**Homo sapiens B2RBI2 – cDNA, FLJ95525, highly similar to Homo sapiens synapse associated protein 1, SAP47 homolog (Drosophila) (SYAP1), mRNA**

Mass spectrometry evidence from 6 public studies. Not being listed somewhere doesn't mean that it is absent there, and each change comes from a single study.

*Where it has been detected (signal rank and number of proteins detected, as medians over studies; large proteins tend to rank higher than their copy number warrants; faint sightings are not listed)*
• T24 cells  no. 1200 of 5700 (1 study)
• blood platelets  no. 1500 of 4100 (1 study)
• coronary artery smooth muscle cells  no. 1700 of 3600 (2 studies, 1400 to 2000)
• T2 cells  no. 2800 of 4700 (1 study)
• gingival fibroblasts (Homo sapiens with Human alphaherpesvirus 1)  no. 3200 of 5200 (1 study)